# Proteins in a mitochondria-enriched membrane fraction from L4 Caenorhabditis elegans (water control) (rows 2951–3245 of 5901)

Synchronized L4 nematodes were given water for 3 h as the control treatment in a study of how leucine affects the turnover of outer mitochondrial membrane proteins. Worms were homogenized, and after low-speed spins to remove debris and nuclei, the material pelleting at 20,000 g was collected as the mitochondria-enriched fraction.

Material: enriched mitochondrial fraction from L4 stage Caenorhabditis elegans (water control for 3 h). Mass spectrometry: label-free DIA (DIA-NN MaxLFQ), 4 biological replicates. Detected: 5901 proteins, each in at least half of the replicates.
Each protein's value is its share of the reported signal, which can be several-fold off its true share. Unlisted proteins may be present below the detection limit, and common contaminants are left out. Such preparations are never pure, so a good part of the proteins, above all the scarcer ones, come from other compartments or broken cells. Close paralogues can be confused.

Y79H2A.6a Actin-related protein 2\/3 complex subunit  22 ppm
Y39E4B.3a CX domain-containing protein  22 ppm
mig-22 Chondroitin sulfate synthase mig-22  22 ppm
lipl-5 Lipase lipl-5  22 ppm
F46E10.1a long-chain-fatty-acid-CoA ligase  22 ppm
pafo-1 RNA polymerase II-associated factor 1 homolog  22 ppm
R04B3.2 Putative N(4)-(beta-N-acetylglucosaminyl)-L-asparaginase  22 ppm
C04F12.1 Piwi domain-containing protein  22 ppm
B0228.7 S-methyl-5'-thioadenosine phosphorylase  22 ppm
T16A9.5  22 ppm
ccdc-55 Nuclear speckle splicing regulatory protein 1 homolog  22 ppm
C27F2.4  22 ppm
F18C5.3 DRIM domain-containing protein  22 ppm
ZK512.4 Signal recognition particle 9 kDa protein  22 ppm
acp-1 Putative acid phosphatase 1  22 ppm
E01B7.1 USP domain-containing protein  22 ppm
D2030.5 VOC domain-containing protein  22 ppm
F25G6.2  22 ppm
Y67H2A.1  22 ppm
T01B11.7 MFS domain-containing protein  22 ppm
fut-6 Alpha-(1,3)-fucosyltransferase fut-6  22 ppm
T25G3.3 60S ribosomal export protein NMD3  22 ppm
F13C5.2 Bromo domain-containing protein  22 ppm
ZK643.5 Uncharacterized protein ZK643.5  22 ppm
bub-1 Mitotic checkpoint serine/threonine-protein kinase bub-1  22 ppm
Y54E10A.11 E3 ubiquitin-protein ligase listerin  22 ppm
T21D12.3 WW domain-containing protein  22 ppm
F01E11.1 Glucuronosyltransferase  22 ppm
etc-1 E3 ubiquitin-protein ligase etc-1  22 ppm
F48F7.4  22 ppm
ric-3 Resistance to inhibitors of cholinesterase protein 3  22 ppm
C15B12.1 Putative sarcosine oxidase  22 ppm
ufd-2 Ubiquitin conjugation factor E4 ufd-2  22 ppm
F32E10.6 Chromo domain-containing protein  22 ppm
W02D3.12 Succinate dehydrogenase assembly factor 4, mitochondrial  22 ppm
C32D5.8b Thioredoxin domain-containing protein  22 ppm
wbp-11 WW domain-binding protein wbp-11  22 ppm
Y37E3.15a Nuclear pore protein  22 ppm
C17F4.7  22 ppm
C27B7.2  22 ppm
Y47D3B.1 Glycosyltransferase family 92 protein  22 ppm
K05B2.4  22 ppm
popl-1 Ribonucleases P/MRP protein subunit popl-1  22 ppm
F12B6.2a MFS domain-containing protein  22 ppm
pde-4 Probable 3',5'-cyclic-AMP phosphodiesterase pde-4  22 ppm
Y75B8A.24 1-phosphatidylinositol 4-kinase  22 ppm
ZK856.9 HIT-type domain-containing protein  22 ppm
pat-2 Integrin alpha pat-2  22 ppm
hcf-1 Host cell factor homolog hcf-1  22 ppm
F25H2.1  22 ppm
mut-7 Exonuclease mut-7  21 ppm
T07A9.10  21 ppm
C16A3.4 C2H2-type domain-containing protein  21 ppm
sec-6 Exocyst complex component 3  21 ppm
F57C12.4  21 ppm
ZC376.6a  21 ppm
D2005.4  21 ppm
iglr-2 Immunoglobulin domain and leucine-rich repeat-containing protein 2  21 ppm
T08A9.11b  21 ppm
lias-1 Lipoyl synthase, mitochondrial  21 ppm
mppb-1 Mitochondrial-processing peptidase subunit beta  21 ppm
Y17G7B.5a DNA replication licensing factor MCM2  21 ppm
ZC477.3a  21 ppm
C14A4.9  21 ppm
chtb-1 Chitin binding domain (ChtBD2) containing chtb-1  21 ppm
Y111B2A.17 Elongator complex protein 2  21 ppm
F21C10.9 N-acetyltransferase domain-containing protein  21 ppm
C49C8.4 Cytochrome P450 family  21 ppm
F21F3.6  21 ppm
disl-2 DIS3-like exonuclease 2  21 ppm
Y57G11C.9a RRM domain-containing protein  21 ppm
Y55F3BR.6b SHSP domain-containing protein  21 ppm
BE0003N10.1 Polyribonucleotide nucleotidyltransferase  21 ppm
F23B2.12  21 ppm
C23F12.1a  21 ppm
F49D11.9a GLTP domain-containing protein  21 ppm
Y38F2AR.3a  21 ppm
T25D3.4a MFS domain-containing protein  21 ppm
sfxn-5 Sideroflexin-5  21 ppm
prmt-5 Protein arginine N-methyltransferase 5  21 ppm
T22B11.4a Protein kinase domain-containing protein  21 ppm
sds-22 Protein phosphatase 1 regulatory subunit SDS22 homolog  21 ppm
Y59C2A.2a  21 ppm
unc-101 AP-1 complex subunit mu-1-I  21 ppm
rnp-1 RNA-binding protein rnp-1  21 ppm
M03F4.6  21 ppm
K02E10.2a  21 ppm
Y46G5A.12  21 ppm
Y48A6B.13g  21 ppm
F25H8.5a  21 ppm
F42A9.5 Cytochrome P450 family  21 ppm
Y82E9BR.14 GLTP domain-containing protein  21 ppm
Y71H2AM.17 HMG box domain-containing protein  21 ppm
ncbp-2 Nuclear cap-binding protein subunit 2  21 ppm
B0303.4 Uncharacterized protein B0303.4  21 ppm
T23D8.3 Protein LTV1 homolog  21 ppm
F28H1.4a MARVEL domain-containing protein  21 ppm
T05F1.10  21 ppm
K08E7.1 TLDc domain-containing protein  21 ppm
cdf-1 Cation diffusion facilitator family protein 1  21 ppm
H32C10.2a  21 ppm
shc-1 SHC-transforming protein homolog 1  21 ppm
let-502 Rho-associated protein kinase let-502  21 ppm
nurf-1 Nucleosome-remodeling factor subunit NURF301-like  21 ppm
F39G3.7 AAA domain-containing protein  21 ppm
F53G2.6a Xpo1 domain-containing protein  21 ppm
Y48G10A.4a  21 ppm
D2013.8a Sterol regulatory element-binding protein cleavage-activating protein  21 ppm
F55C7.7a  21 ppm
swsn-2.2 SWI/SNF chromatin-remodeling accessory subunit 2  21 ppm
wdfy-2 WD repeat and FYVE domain-containing protein 2  21 ppm
Y66D12A.15 General transcription and DNA repair factor IIH helicase subunit XPB  21 ppm
pst-2 Adenosine 3'-phospho 5'-phosphosulfate transporter 2  21 ppm
C34C12.7 Uncharacterized protein C34C12.7  21 ppm
unc-64 Syntaxin-1A homolog  21 ppm
ZK185.5 ZT_dimer domain-containing protein  21 ppm
F01G10.7 Lipase  21 ppm
T18D3.1  21 ppm
parp-2 Poly [ADP-ribose] polymerase 2  21 ppm
C47E8.4 Protein FAM50 homolog  21 ppm
F33H2.3 Acidic leucine-rich nuclear phosphoprotein 32-related protein 1  21 ppm, detected in 2 of 4
ZK418.5 Transmembrane protein 147  21 ppm
C01A2.2a  21 ppm
sqv-3 Xylosylprotein 4-beta-galactosyltransferase  21 ppm
E01A2.1a GCS light chain  21 ppm
leo-1 RNA polymerase-associated protein LEO1  21 ppm
ddx-35 Probable ATP-dependent RNA helicase DHX35 homolog  21 ppm
hmp-1 Alpha-catenin-like protein hmp-1  21 ppm
trpp-3 Trafficking protein particle complex subunit 3 homolog  21 ppm
T27A10.7  21 ppm
W09C3.4 Probable DNA-directed RNA polymerase III subunit RPC6  21 ppm
F16D3.2 Tudor domain-containing protein  21 ppm
E02H1.5 Uncharacterized protein E02H1.5  21 ppm
F28D9.1 PWI domain-containing protein  21 ppm
C06H2.2 START domain-containing protein  21 ppm
C35D10.5 Ubiq_cyt_C_chap domain-containing protein  20 ppm
AC3.8 Glucuronosyltransferase  20 ppm
Y71H2AM.8 Protein-histidine N-methyltransferase  20 ppm
C51E3.9a  20 ppm
Y104H12D.2  20 ppm
Y45F10D.11a Beta-lactamase domain-containing protein  20 ppm
plk-2 Serine/threonine-protein kinase plk-2  20 ppm
sos-1 Son of sevenless homolog  20 ppm
F52B11.2 Probable phosphomannomutase  20 ppm
ZK1086.1b PH domain-containing protein  20 ppm
W05F2.6a  20 ppm
cysl-3 Cysteine synthase 3  20 ppm
unc-57 Endophilin-A homolog  20 ppm
ham-3 SWI/SNF chromatin-remodeling accessory subunit 1  20 ppm
chat-1 CDC50 family protein chat-1  20 ppm
F25H2.6 Ceramide transfer protein  20 ppm
ndx-4 Bis(5'-nucleosyl)-tetraphosphatase [asymmetrical]  20 ppm
sdhd-1 Putative succinate dehydrogenase [ubiquinone] cytochrome b small subunit, mitochondrial  20 ppm
Y50D7A.2 General transcription and DNA repair factor IIH helicase subunit XPD  20 ppm
D2021.4a  20 ppm
F40A3.6  20 ppm
T21D12.2a Col_cuticle_N domain-containing protein  20 ppm
gpa-16 Guanine nucleotide-binding protein alpha-16 subunit  20 ppm
Y53G8B.2 Acyltransferase  20 ppm
rnf-5 E3 ubiquitin ligase rnf-5  20 ppm
T04C10.2a ENTH domain-containing protein  20 ppm
F36A2.3  20 ppm, detected in 2 of 4
ZK1320.2 Uncharacterized protein ZK1320.2  20 ppm
T18D3.3a  20 ppm
T23G5.2 CRAL-TRIO domain-containing protein T23G5.2  20 ppm
seu-1 Protein seu-1  20 ppm
W06B11.4a  20 ppm
riok-3 Serine/threonine-protein kinase RIO3  20 ppm
C44B7.2a  20 ppm
C56C10.3  20 ppm
T19B10.8 GPI inositol-deacylase  20 ppm
dcap-1 mRNA-decapping enzyme 1  20 ppm
F10E7.4 Spondin-1  20 ppm
Y41C4A.9  20 ppm
H35B03.2c  20 ppm
C04G6.3 Phospholipase  20 ppm
T06E4.1  20 ppm
M18.8 Palmitoyltransferase  20 ppm
F28H7.3 Lipase_3 domain-containing protein  20 ppm
B0361.3 Uncharacterized protein B0361.3  20 ppm
C28D4.2a Choline kinase A1  20 ppm
ZK1058.9a  20 ppm
R02E12.2a  20 ppm
F13D11.1 Putative acid phosphatase 5  20 ppm
aph-1 Gamma-secretase subunit aph-1  20 ppm
Y47G6A.21  20 ppm
F08F8.7 Ribulose-phosphate 3-epimerase  20 ppm, detected in 3 of 4
rheb-1 GTP-binding protein Rheb homolog 1  20 ppm
F42F12.3 3-oxo-5-alpha-steroid 4-dehydrogenase  20 ppm
C01H6.7a Bromo domain-containing protein  20 ppm
F26E4.2  20 ppm
F58G6.7 Copper transport protein  20 ppm
C48E7.2 DNA-directed RNA polymerase III subunit RPC3  20 ppm
ulp-2 Ubiquitin-like protease 2  20 ppm
ubc-16 Ubiquitin-conjugating enzyme E2 W  20 ppm
K07A12.1  20 ppm
CD4.4 VPS37 C-terminal domain-containing protein  20 ppm
Y52B11C.1 N-acetylglucosaminylphosphatidylinositol deacetylase  20 ppm
panl-3 PAN2-PAN3 deadenylation complex subunit PAN3  20 ppm
F23B12.8a Kinesin-like protein  20 ppm
Y39G10AR.12a  20 ppm
B0334.11b Chloride channel CLIC-like protein 1  20 ppm
W04D2.6a PWI domain-containing protein  20 ppm
dcp-66 Transcription factor dcp-66  20 ppm
Y52B11A.9 Kin17_mid domain-containing protein  19 ppm
hpo-27 Maestro heat-like repeat-containing protein family member 1 homolog  19 ppm
cul-1 Cullin-1  19 ppm
best-14 Bestrophin homolog 14  19 ppm
T05H4.10 NopRA1 domain-containing protein  19 ppm
rhi-1 Probable rho GDP-dissociation inhibitor  19 ppm
Y71H2AM.9 Zinc transporter 9  19 ppm
Y46G5A.5 CDP-diacylglycerol--inositol 3-phosphatidyltransferase  19 ppm
Y69H2.7a  19 ppm
mix-1 Mitotic chromosome and X-chromosome-associated protein mix-1  19 ppm
sin-3 Paired amphipathic helix protein sin-3  19 ppm
ttr-2 Transthyretin-like protein 2  19 ppm
rab-3 Ras-related protein Rab-3  19 ppm
mep-1 MOG interacting and ectopic P-granules protein 1  19 ppm
ZK524.3a Leucine--tRNA ligase  19 ppm
cul-4 Cullin-4  19 ppm
C09E8.1a  19 ppm
kgb-1 GLH-binding kinase 1  19 ppm
W06A7.3f Reticulon-like protein  19 ppm
ZK973.2 Chromo domain-containing protein  19 ppm, detected in 3 of 4
Y71F9AL.12a  19 ppm
F41C3.3 long-chain-fatty-acid-CoA ligase  19 ppm
H27M09.1 RNA helicase  19 ppm
F41B5.2 Cytochrome P450 family  19 ppm
F37C4.6a Amino_oxidase domain-containing protein  19 ppm
smg-8 Nonsense-mediated mRNA decay factor SMG8  19 ppm
C42C1.10  19 ppm
F32D8.12a FAD-binding PCMH-type domain-containing protein  19 ppm
nrde-2 Nuclear exosome regulator NRDE2  19 ppm
C39B5.5 Cystatin  19 ppm
F56C9.7  19 ppm
C49C8.5 Fibrinogen C-terminal domain-containing protein  19 ppm
F58F9.3b  19 ppm
mig-15 Serine/threonine-protein kinase mig-15  19 ppm
W09D12.1a ZnMc domain-containing protein  19 ppm
F13B6.1  19 ppm
Y48E1B.2a G domain-containing protein  19 ppm
C33G3.4 Probable beta-mannosidase  19 ppm
Y110A2AL.13 Peptidyl-prolyl cis-trans isomerase  19 ppm
Y71G12B.15a UBC core domain-containing protein  19 ppm
chd-3 Chromodomain-helicase-DNA-binding protein 3 homolog  19 ppm
F55F10.1b Midasin  19 ppm
F53G2.12a Complex1_LYR_dom domain-containing protein  19 ppm
F59A2.6a GRIP domain-containing protein  19 ppm
ZK1290.8  19 ppm
gip-2 Gamma-tubulin interacting protein 2  19 ppm
dpy-31 Zinc metalloproteinase dpy-31  19 ppm
D2092.2  19 ppm
cbs-1 Cystathionine beta-synthase cbs-1  19 ppm
F10B5.8 Integrator complex subunit 11  19 ppm
atp-6 ATP synthase subunit a  19 ppm
Y46G5A.19a PABS domain-containing protein  19 ppm
K09E4.2b  19 ppm
F36F2.3a  19 ppm
T16G12.1 Putative aminopeptidase-2  19 ppm
klp-19 Kinesin-like protein klp-19  19 ppm
K08F11.4a Tyrosine--tRNA ligase  19 ppm
emb-5 Suppressor of Ty 6 homolog  19 ppm
F52E4.6  19 ppm
nasp-1 Protein NASP homolog 1  19 ppm
C47E12.2 ADP\/ATP translocase  19 ppm
cdl-1 Histone RNA hairpin-binding protein  19 ppm
nhx-9 Probable Na(+)/H(+) antiporter nhx-9  19 ppm
cuti-1 Protein cuti-1  19 ppm
vit-5 Vitellogenin-5  19 ppm
wdr-4 tRNA (guanine-N(7)-)-methyltransferase non-catalytic subunit  19 ppm
ZK430.2  19 ppm
Y48C3A.20 tRNA pseudouridine(55) synthase  19 ppm
sft-1 SURF1-like protein  19 ppm
F40E10.5  19 ppm
F58A3.5  19 ppm
Y87G2A.4 Small monomeric GTPase  19 ppm
ZC449.5  19 ppm
R90.2  19 ppm
Y51H7C.13a  19 ppm
clpf-1 Protein clpf-1  19 ppm
ufd-3 Ubiquitin fusion degradation protein 3 homolog  19 ppm
C13D9.9 Glucuronosyltransferase  19 ppm
C15H11.8 DNA-directed RNA polymerase subunit  19 ppm, detected in 2 of 4
R151.10  19 ppm
mrpl-35 Large ribosomal subunit protein bL35m  19 ppm
C02D5.2 GILT-like protein C02D5.2  19 ppm
B0001.4 Probable uridine-cytidine kinase  19 ppm
Y110A7A.11 Vesicle transport protein USE1  18 ppm
M01B12.3 Actin-related protein 2\/3 complex subunit 5  18 ppm
T12G3.1a  18 ppm
K07E3.3 Methenyltetrahydrofolate cyclohydrolase  18 ppm
F55C12.5b SMP-LTD domain-containing protein  18 ppm
Y110A2AR.2d UBC core domain-containing protein  18 ppm
cogc-2 Conserved oligomeric Golgi complex subunit 2  18 ppm
C44B7.7 Gamma-glutamylcyclotransferase  18 ppm